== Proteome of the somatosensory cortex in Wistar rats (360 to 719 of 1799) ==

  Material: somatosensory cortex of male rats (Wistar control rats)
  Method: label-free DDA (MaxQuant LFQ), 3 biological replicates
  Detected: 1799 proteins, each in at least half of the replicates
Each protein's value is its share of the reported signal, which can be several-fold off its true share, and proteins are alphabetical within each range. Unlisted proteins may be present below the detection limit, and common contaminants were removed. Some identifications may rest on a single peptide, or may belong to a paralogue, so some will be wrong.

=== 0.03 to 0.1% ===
symbol,accession,protein name
Actr1a,P85515,Alpha-centractin
Aldh2,F1LN88,aldehyde dehydrogenase (NAD(+))
Anp32a,P49911,Acidic leucine-rich nuclear phosphoprotein 32 family member A
Asrgl1,Q8VI04,Isoaspartyl peptidase/L-asparaginase
Atl1,Q6PST4,Atlastin-1
Atp5me,P29419,"ATP synthase F(0) complex subunit e, mitochondrial"
Cadm2,Q1WIM2,Cell adhesion molecule 2
Cadm3,Q1WIM3,Cell adhesion molecule 3
Cct2,Q5XIM9,T-complex protein 1 subunit beta
Cct5,Q68FQ0,T-complex protein 1 subunit epsilon
Efhd2,Q4FZY0,EF-hand domain-containing protein D2
Ehd3,Q8R491,EH domain-containing protein 3
Ermn,Q5RJL0,Ermin
Fabp5,P55053,Fatty acid-binding protein 5
Gnaq,P82471,Guanine nucleotide-binding protein G(q) subunit alpha
Hadha,Q64428,"Trifunctional enzyme subunit alpha, mitochondrial"
Kcnab2/Kcnab1,P62483,Voltage-gated potassium channel subunit beta-2
Mapre3,Q5XIT1,Microtubule-associated protein RP/EB family member 3
Myo5a/Myo5b,Q9QYF3,Unconventional myosin-Va
Ndufa9,Q5BK63,"NADH dehydrogenase [ubiquinone] 1 alpha subcomplex subunit 9, mitochondrial"
Opa1,Q2TA68,"Dynamin-like GTPase OPA1, mitochondrial"
Pea15,Q5U318,Astrocytic phosphoprotein PEA-15
Phb1,P67779,Prohibitin 1
Phf24,A0A292G0W2,Gai-interacting protein
Prkar2b,P12369,cAMP-dependent protein kinase type II-beta regulatory subunit
Pura,P86252,Transcriptional activator protein Pur-alpha
Rab14,P61107,Ras-related protein Rab-14
Septin4,A0A096MJN4,Septin-4
Tpm3,Q63610,Tropomyosin alpha-3 chain
Tpt1,P63029,Translationally-controlled tumor protein
Ube2n,Q9EQX9,Ubiquitin-conjugating enzyme E2 N
Usp5,D3ZVQ0,Ubiquitin carboxyl-terminal hydrolase
Vps35,G3V8A5,Vacuolar protein sorting-associated protein 35
Wdr7,Q9ERH3,WD repeat-containing protein 7

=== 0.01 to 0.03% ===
gene name,protein id,name
6430548M08Rikl,D4A3C2,RIKEN cDNA 6430548M08 gene like
A1i3,P14046,Alpha-1-inhibitor 3
A1m,Q63041,Alpha-1-macroglobulin
AABR07009572.1,M0RDE4,small monomeric GTPase
Aars1,P50475,"Alanine--tRNA ligase, cytoplasmic"
Abr,A0A0G2JTR4,Active breakpoint cluster region-related protein
Acadl,P15650,"Long-chain specific acyl-CoA dehydrogenase, mitochondrial"
Acat2,Q5XI22,"Acetyl-CoA acetyltransferase, cytosolic"
Acly,P16638,ATP-citrate synthase
Aco1,G3V6S2,Cytoplasmic aconitate hydratase
Acot9,Q5U2X8,Acyl-CoA thioesterase 9
Acp1,P41498,Low molecular weight phosphotyrosine protein phosphatase
Acsbg1,Q924N5,Long-chain-fatty-acid--CoA ligase ACSBG1
Acsf2,Q499N5,"Medium-chain acyl-CoA ligase ACSF2, mitochondrial"
Actn1,Q9Z1P2,Alpha-actinin-1
Actr1b,B2RYJ7,Beta-centractin
Adam22,M0R5P8,ADAM metallopeptidase domain 22
Adap2,Q9JK15,Arf-GAP with dual PH domain-containing protein 2
Adh5/Adh7,P12711,Alcohol dehydrogenase class-3
Agk,D3Z9L0,"Acylglycerol kinase, mitochondrial"
Ahcy,P10760,Adenosylhomocysteinase
Alcam,O35112,CD166 antigen
Aldh7a1,Q64057,Alpha-aminoadipic semialdehyde dehydrogenase
Aldh9a1,Q9JLJ3,4-trimethylaminobutyraldehyde dehydrogenase
Alg2,G3V6U3,"Alpha-1,3/1,6-mannosyltransferase ALG2"
Anlnl1,M0R9N8,Anillin
Anxa3,P14669,Annexin A3
Anxa5,P14668,Annexin A5
Ap1b1,P52303,AP-1 complex subunit beta-1
Ap2s1,P62744,AP-2 complex subunit sigma
Ap3b1,D3ZIF5,AP-3 complex subunit beta
Ap3d1,B5DFK6,AP-3 complex subunit delta-1
Apoe,P02650,Apolipoprotein E
Aqp4,P47863,Aquaporin-4
Arf5,P84083,ADP-ribosylation factor 5
Arfgap1,Q62848,ADP-ribosylation factor GTPase-activating protein 1
Arhgap23,F1M2D4,Rho GTPase activating protein 23
Arpc2,P85970,Actin-related protein 2/3 complex subunit 2
Arpc3,B2GV73,Actin-related protein 2/3 complex subunit 3
Arpc5l,A1L108,Actin-related protein 2/3 complex subunit 5-like protein
Atic,O35567,Bifunctional purine biosynthesis protein ATIC
Atp1b3,Q63377,Sodium/potassium-transporting ATPase subunit beta-3
Atp5mf,D3ZAF6,"ATP synthase F(0) complex subunit f, mitochondrial"
Atp5mk,Q9JJW3,"ATP synthase F(0) complex subunit k, mitochondrial"
Atp6ap2,Q6AXS4,Renin receptor
Atp6v0c,P63081,V-type proton ATPase 16 kDa proteolipid subunit c
Atp6v1d,Q6P503,V-type proton ATPase subunit D
B0BN65,B0BN65,
B2RZ72,B2RZ72,
B2RZA9,B2RZA9,
Bag5,Q5QJC9,BAG family molecular chaperone regulator 5
Baiap2,Q6GMN2,BAR/IMD domain-containing adapter protein 2
Bcan,P55068,Brevican core protein
Bcas1,Q3ZB98,Breast carcinoma-amplified sequence 1 homolog
Bcat1,P54690,"Branched-chain-amino-acid aminotransferase, cytosolic"
Bdh1,P29147,"D-beta-hydroxybutyrate dehydrogenase, mitochondrial"
Blmh,P70645,Bleomycin hydrolase
Bpnt1,Q9Z1N4,"3'(2'),5'-bisphosphate nucleotidase 1"
Bsg,P26453,Basigin
Bsn,O88778,Protein bassoon
Cacybp,Q6AYK6,Calcyclin-binding protein
Calb1,P07171,Calbindin
Camk2g,P11730,Calcium/calmodulin-dependent protein kinase type II subunit gamma
Canx,P35565,Calnexin
Capn2,Q07009,Calpain-2 catalytic subunit
Cask,Q62915,Peripheral plasma membrane protein CASK
Cct7,D4AC23,T-complex protein 1 subunit eta
Cd47,A0A0G2JTH4,Leukocyte surface antigen CD47
Cd9,P40241,CD9 antigen
Cdc42,Q8CFN2,Cell division control protein 42 homolog
Cds2,Q91XU8,Phosphatidate cytidylyltransferase 2
Cfl2,M0RC65,Cofilin 2
Clasp2,Q99JD4,CLIP-associating protein 2
Cldn11,Q99P82,Claudin-11
Clic4/Clic6,Q9Z0W7,Chloride intracellular channel protein 4
Cmpk1,Q4KM73,UMP-CMP kinase
Cops4,Q68FS2,COP9 signalosome complex subunit 4
Coro1a,Q91ZN1,Coronin-1A
Cotl1,B0BNA5,Coactosin-like protein
Cox5b,P12075,"Cytochrome c oxidase subunit 5B, mitochondrial"
Cox6a1,P10818,"Cytochrome c oxidase subunit 6A1, mitochondrial"
Cox7a2,P35171,"Cytochrome c oxidase subunit 7A2, mitochondrial"
Cplx1,P63041,Complexin-1
Crip2,P36201,Cysteine-rich protein 2
Cstb,P01041,Cystatin-B
Ctbp1,Q9Z2F5,C-terminal-binding protein 1
Ctsd,P24268,Cathepsin D
Cyb5b,P04166,Cytochrome b5 type B
Cyb5r1,Q5EB81,NADH-cytochrome b5 reductase 1
D3ZZ21,D3ZZ21,
Dbn1,Q07266,Drebrin
Dctn1,P28023,Dynactin subunit 1
Dlg1,Q62696,Disks large homolog 1
Dnm3,Q08877,Dynamin-3
Dpp3,O55096,Dipeptidyl peptidase 3
Dpp6,P46101,A-type potassium channel modulatory protein DPP6
Dstn,Q7M0E3,Destrin
Dusp3,B5DFF7,Dual specificity protein phosphatase
Dynll2,Q78P75,"Dynein light chain 2, cytoplasmic"
Dynlrb1,P62628,Dynein light chain roadblock-type 1
Echs1,P14604,"Enoyl-CoA hydratase, mitochondrial"
Eef1d,Q68FR9,Elongation factor 1-delta
Eef1g,Q68FR6,Elongation factor 1-gamma
Eif4a2,Q5RKI1,Eukaryotic initiation factor 4A-II
Eif5a,Q3T1J1,Eukaryotic translation initiation factor 5A-1
Enoph1,Q5PPH0,Enolase-phosphatase E1
Esd,B0BNE5,S-formylglutathione hydrolase
Fabp3,P07483,"Fatty acid-binding protein, heart"
Fabp7,P55051,"Fatty acid-binding protein, brain"
Fahd2a,B2RYW9,"Oxaloacetate tautomerase Fahd2a, mitochondrial"
Gad2,Q05683,Glutamate decarboxylase 2
Gdap1l1,B4F774,Ganglioside-induced differentiation-associated protein 1-like 1
Gja1,P08050,Gap junction alpha-1 protein
Glod4,Q5I0D1,Glyoxalase domain-containing protein 4
Gnai1,P10824,Guanine nucleotide-binding protein G(i) subunit alpha-1
Gnai2,P04897,Guanine nucleotide-binding protein G(i) subunit alpha-2
Gnb5,P62882,Guanine nucleotide-binding protein subunit beta-5
Gpd1l,D3ZAP9,Glycerol-3-phosphate dehydrogenase [NAD(+)]
Gpm6b,Q9JJK1,Neuronal membrane glycoprotein M6-b
Gpr158,D4A6L0,Metabotropic glycine receptor
Grb2,P62994,Growth factor receptor-bound protein 2
Gria2,G3V914,Glutamate receptor
Gstm5,Q9Z1B2,Glutathione S-transferase Mu 5
Gsto1/Gsto2,Q9Z339,Glutathione S-transferase omega-1
Gstz1,P57113,Maleylacetoacetate isomerase
H1-6/H1-1,P06349,Histone H1t
Hadhb,Q60587,"Trifunctional enzyme subunit beta, mitochondrial"
Hagh,O35952,"Hydroxyacylglutathione hydrolase, mitochondrial"
Hibadh,P29266,"3-hydroxyisobutyrate dehydrogenase, mitochondrial"
Hmgb1,P63159,High mobility group protein B1
Hnrnpa3,Q6URK4,Heterogeneous nuclear ribonucleoprotein A3
Hnrnpd,Q9JJ54,Heterogeneous nuclear ribonucleoprotein D0
Hnrnpk,P61980,Heterogeneous nuclear ribonucleoprotein K
Hnrnpu,Q6IMY8,Heterogeneous nuclear ribonucleoprotein U
Hpca,P84076,Neuron-specific calcium-binding protein hippocalcin
Hprt1,P27605,Hypoxanthine-guanine phosphoribosyltransferase
Hras,P20171,GTPase HRas
Hsd17b10,O70351,3-hydroxyacyl-CoA dehydrogenase type-2
Iars2,A0A0G2K261,"Isoleucine--tRNA ligase, mitochondrial"
Icam5,D4A435,Intercellular adhesion molecule 5
Idh2,P56574,"Isocitrate dehydrogenase [NADP], mitochondrial"
Impa1,P97697,Inositol monophosphatase 1
Impact,Q5GFD9,Protein IMPACT
Itpa,D3ZW55,Inosine triphosphate pyrophosphatase
Kif21b/Kif27,F1M5N7,Kinesin-like protein KIF21B
Kif5c,P56536,Kinesin heavy chain isoform 5C
L1cam,Q05695,Neural cell adhesion molecule L1
Lancl2,Q68FQ9,LanC-like protein 2
Lap3,Q68FS4,Cytosol aminopeptidase
Lasp1,Q99MZ8,LIM and SH3 domain protein 1
Lin7a,Q9Z250,Protein lin-7 homolog A
Lrpprc,Q5SGE0,"Leucine-rich PPR motif-containing protein, mitochondrial"
Ly6h,F1LNW6,Lymphocyte antigen 6H
Maoa,P21396,Amine oxidase [flavin-containing] A
Maob,P19643,Amine oxidase [flavin-containing] B
Map1lc3a,Q6XVN8,Microtubule-associated protein 1 light chain 3 alpha
Map2k1,Q01986,Dual specificity mitogen-activated protein kinase kinase 1
Map4,A0A0G2JW88,Microtubule-associated protein
Mapk10,P49187,Mitogen-activated protein kinase 10
Me3,A0A0G2K4C6,Malic enzyme
Mgst3,D4ADS4,Microsomal glutathione S-transferase 3
Mpp2,D3ZAA9,MAGUK p55 subfamily member 2
Mt-nd5,P11661,NADH-ubiquinone oxidoreductase chain 5
Mtch2,A0A0G2K7P7,Mitochondrial carrier homolog 2
Myh9,Q62812,Myosin-9
Nap1l1,Q9Z2G8,Nucleosome assembly protein 1-like 1
Nars1,F1LPV0,"Asparagine--tRNA ligase, cytoplasmic"
Ncald,Q5PQN0,Neurocalcin-delta
Ncam2,A0A0G2K7R3,Neural cell adhesion molecule 2
Ndufa12,F1LXA0,NADH dehydrogenase [ubiquinone] 1 alpha subcomplex subunit 12
Ndufa2,D3ZS58,NADH dehydrogenase [ubiquinone] 1 alpha subcomplex subunit 2
Ndufa5,Q63362,NADH dehydrogenase [ubiquinone] 1 alpha subcomplex subunit 5
Ndufa6,D4A3V2,NADH dehydrogenase [ubiquinone] 1 alpha subcomplex subunit 6
Ndufa7,A9UMV9,NADH dehydrogenase [ubiquinone] 1 alpha subcomplex subunit 7
Ndufa8,A0A0G2JVL6,NADH dehydrogenase [ubiquinone] 1 alpha subcomplex subunit 8
Ndufb8,B2RYS8,"NADH dehydrogenase [ubiquinone] 1 beta subcomplex subunit 8, mitochondrial"
Ndufb9,B2RYW3,NADH dehydrogenase [ubiquinone] 1 beta subcomplex subunit 9
Ndufs4,Q5XIF3,"NADH dehydrogenase [ubiquinone] iron-sulfur protein 4, mitochondrial"
Ndufs5,B5DEL8,NADH dehydrogenase [ubiquinone] iron-sulfur protein 5
Ndufs6,P52504,"NADH dehydrogenase [ubiquinone] iron-sulfur protein 6, mitochondrial"
Necap1,P69682,Adaptin ear-binding coat-associated protein 1
Nnt,Q5BJZ3,"NAD(P) transhydrogenase, mitochondrial"
Nsfl1c,O35987,NSFL1 cofactor p47
Nutf2,P61972,Nuclear transport factor 2
Ogdhl,D3ZQD3,"2-oxoglutarate dehydrogenase-like, mitochondrial"
Ogt,P56558,UDP-N-acetylglucosamine--peptide N-acetylglucosaminyltransferase 110 kDa subunit
Ola1,A0JPJ7,Obg-like ATPase 1
Opcml,P32736,Opioid-binding protein/cell adhesion molecule
Otub1,B2RYG6,Ubiquitin thioesterase OTUB1
Oxr1,Q4V8B0,Oxidation resistance protein 1
Pabpc1,Q9EPH8,Polyadenylate-binding protein 1
Pafah1b1,P63004,Platelet-activating factor acetylhydrolase IB subunit alpha
Pak1,P35465,Serine/threonine-protein kinase PAK 1
Palm,Q920Q0,Paralemmin-1
Pc,P52873,"Pyruvate carboxylase, mitochondrial"
Pcbp2,Q6AYU2,Poly(rC) binding protein 2
Pcyox1,Q99ML5,Prenylcysteine oxidase 1
Pde1a,Q9EPR9,Phosphodiesterase
Pde2a,Q01062,"cGMP-dependent 3',5'-cyclic phosphodiesterase"
Pdhx,A0A0G2JZH8,Dihydrolipoamide acetyltransferase component of pyruvate dehydrogenase complex
Pdia6,Q63081,Protein disulfide-isomerase A6
Pfkl,P30835,"ATP-dependent 6-phosphofructokinase, liver type"
Pgm2l1,D3Z955,Phosphoglucomutase 2-like 1
Phgdh,O08651,D-3-phosphoglycerate dehydrogenase
Phyhipl,Q6AYN4,Phytanoyl-CoA hydroxylase-interacting protein-like
Pnp,P85973,Purine nucleoside phosphorylase
Ppa1,F7EPH4,inorganic diphosphatase
Ppid,Q6DGG0,Peptidyl-prolyl cis-trans isomerase D
Ppme1,Q4FZT2,Protein phosphatase methylesterase 1
Ppp1cb,P62142,Serine/threonine-protein phosphatase PP1-beta catalytic subunit
Ppp2r2a/Ppp2r2b,P36876,Serine/threonine-protein phosphatase 2A 55 kDa regulatory subunit B alpha isoform
Ppp5c,P53042,Serine/threonine-protein phosphatase 5
Ppt1,P45479,Palmitoyl-protein thioesterase 1
Prdx4,Q9Z0V5,Peroxiredoxin-4
Prkcb,P68403,Protein kinase C beta type
Prps1,P60892,Ribose-phosphate pyrophosphokinase 1
Prxl2a,Q6AXX6,Peroxiredoxin-like 2A
Psd3,D4A404,Pleckstrin and Sec7 domain containing 3
Psma2,P17220,Proteasome subunit alpha type-2
Psma6,P60901,Proteasome subunit alpha type-6
Psmc3,Q63569,26S proteasome regulatory subunit 6A
Ptges3,P83868,Prostaglandin E synthase 3
Ptpa,B2RYQ2,Serine/threonine-protein phosphatase 2A activator
Ptpn11,P41499,Tyrosine-protein phosphatase non-receptor type 11
Ptprz1,Q62656,Receptor-type tyrosine-protein phosphatase zeta
Pvalb,P02625,Parvalbumin alpha
Q00715,Q00715,Histone H2B type 1
Q5RJN0,Q5RJN0,
Q6AYS2,Q6AYS2,
Rab10,P35281,Ras-related protein Rab-10
Rab1A,Q6NYB7,Ras-related protein Rab-1A
Rab2a,F1LP82,small monomeric GTPase
Rab3c,P62824,Ras-related protein Rab-3C
Rab5b,A1L1J8,small monomeric GTPase
Rab5c,B0BNK1,small monomeric GTPase
Rack1,P63245,Small ribosomal subunit protein RACK1
Rala,P63322,Ras-related protein Ral-A
Ranbp1,D4A2G9,RAN binding protein 1
Rap1b,Q62636,Ras-related protein Rap-1b
Reep5,B2RZ37,Receptor expression-enhancing protein 5
Rgs7,P49803,Regulator of G-protein signaling 7
Rhoa,P61589,Transforming protein RhoA
Rhob,P62747,Rho-related GTP-binding protein RhoB
Rhog,Q32PX6,Rho-related GTP-binding protein RhoG
Rnf14,B2GV23,RBR-type E3 ubiquitin transferase
Rph3a,P47709,Rabphilin-3A
Rpl10a,P62907,Large ribosomal subunit protein uL1
Rpl23,P62832,Large ribosomal subunit protein uL14
Rpl4,P50878,Large ribosomal subunit protein uL4
Rpl6,P21533,Large ribosomal subunit protein eL6
Rplp2,P02401,Large ribosomal subunit protein P2
Rps12,P63324,Small ribosomal subunit protein eS12
Rps13,P62278,Small ribosomal subunit protein uS15
Rps3,P62909,Small ribosomal subunit protein uS3
Rps3a,P49242,Small ribosomal subunit protein eS1
Rps8,P62243,Small ribosomal subunit protein eS8
Rufy3,Q5FVJ0,Protein RUFY3
Scamp1,P56603,Secretory carrier-associated membrane protein 1
Scamp5,Q9JKE3,Secretory carrier-associated membrane protein 5
Sdhb,P21913,"Succinate dehydrogenase [ubiquinone] iron-sulfur subunit, mitochondrial"
Septin2,Q91Y81,Septin-2
Septin9,Q9QZR6,Septin-9
Sgip1,P0DJJ3,SH3-containing GRB2-like protein 3-interacting protein 1
Sh3bgrl3,B2RZ27,SH3 domain-binding glutamic acid-rich-like protein 3
Sh3glb2,Q5PPJ9,Endophilin-B2
Skp1,Q6PEC4,S-phase kinase-associated protein 1
Slc25a13,F1LZW6,"Electrogenic aspartate/glutamate antiporter SLC25A13, mitochondrial"
Slc25a22,A0A0G2K5L2,Mitochondrial glutamate carrier 1
Slc2a1,P11167,"Solute carrier family 2, facilitated glucose transporter member 1"
Slc2a3,Q07647,"Solute carrier family 2, facilitated glucose transporter member 3"
Slc4a10/Slc4a8,Q80ZA5,Sodium-driven chloride bicarbonate exchanger
Slc4a4,Q9JI66,Electrogenic sodium bicarbonate cotransporter 1
Slc6a1,P23978,Sodium- and chloride-dependent GABA transporter 1
Slc8a2,P48768,Sodium/calcium exchanger 2
St13,P50503,Hsc70-interacting protein
Sv2a,Q02563,Synaptic vesicle glycoprotein 2A
Sv2b/Sv2c,Q63564,Synaptic vesicle glycoprotein 2B
Taldo1,Q9EQS0,Transaldolase
Tcp1,P28480,T-complex protein 1 subunit alpha
Tf,P12346,Serotransferrin
Tgfbr2,P38438,TGF-beta receptor type-2
Tln2,D4A3B0,Talin 2
Tnr,Q05546,Tenascin-R
Tpp2,Q64560,Tripeptidyl-peptidase 2
Trim2,D3ZQG6,Tripartite motif-containing protein 2
Tst,P24329,Thiosulfate sulfurtransferase
Txnl1,Q920J4,Thioredoxin-like protein 1
Ube2v1,D3ZFY8,Ubiquitin conjugating enzyme E2 V1
Uchl3,Q91Y78,Ubiquitin carboxyl-terminal hydrolase isozyme L3
Uqcrh,Q5M9I5,"Cytochrome b-c1 complex subunit 6, mitochondrial"
Vamp1,Q63666,Vesicle-associated membrane protein 1
Vapa,Q9Z270,Vesicle-associated membrane protein-associated protein A
Vapb,Q9Z269,Vesicle-associated membrane protein-associated protein B
Wars1,Q6P7B0,"Tryptophan--tRNA ligase, cytoplasmic"

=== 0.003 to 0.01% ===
symbol,accession,description
Abi1,Q9QZM5,Abl interactor 1
Ank3,O70511,Ankyrin-3
Arl3,P37996,ADP-ribosylation factor-like protein 3
Atp5if1,Q03344,"ATPase inhibitor, mitochondrial"
Atp8b1,D4AA47,Phospholipid-transporting ATPase IC
Cbr1,P47727,Carbonyl reductase [NADPH] 1
Cisd2,D4AAE9,CDGSH iron sulfur domain 2
Cndp2,Q6Q0N1,Cytosolic non-specific dipeptidase
Dpp10,Q6Q629,Inactive dipeptidyl peptidase 10
Eif4a1,Q6P3V8,RNA helicase
Fah,P25093,Fumarylacetoacetase
Fbxo2,Q9Z1X8,Neural F box protein NFB42
Fis1,P84817,Mitochondrial fission 1 protein
Ganab,D3ZAN3,Glucosidase II alpha subunit
Gng12,G3V6P8,Guanine nucleotide-binding protein subunit gamma
Hnrnpa1,P04256,Heterogeneous nuclear ribonucleoprotein A1
Ivd,P12007,"Isovaleryl-CoA dehydrogenase, mitochondrial"
Mgll,Q8R431,Monoglyceride lipase
Nans,B1WC26,N-acetylneuraminate-9-phosphate synthase
Ndufa13,D3ZE15,NADH dehydrogenase [ubiquinone] 1 alpha subcomplex subunit 13
Ndufab1,D3ZF13,Acyl carrier protein
Ndufb11,D4A7L4,"NADH dehydrogenase [ubiquinone] 1 beta subcomplex subunit 11, mitochondrial"
P4hb,P04785,Protein disulfide-isomerase
Pa2g4,Q6AYD3,Proliferation-associated protein 2G4
Ppm1h,Q5M821,Protein phosphatase 1H
Prkce/Prkch,P09216,Protein kinase C epsilon type
Psma7,P48004,Proteasome subunit alpha type-7
Psmb4,P34067,Proteasome subunit beta type-4
Rpn1,P07153,Dolichyl-diphosphooligosaccharide--protein glycosyltransferase subunit 1
Rps19,P17074,Small ribosomal subunit protein eS19
Timm13,P62076,Mitochondrial import inner membrane translocase subunit Tim13
Tom1l2,A0A0G2K9L2,Target of myb1 like 2 membrane trafficking protein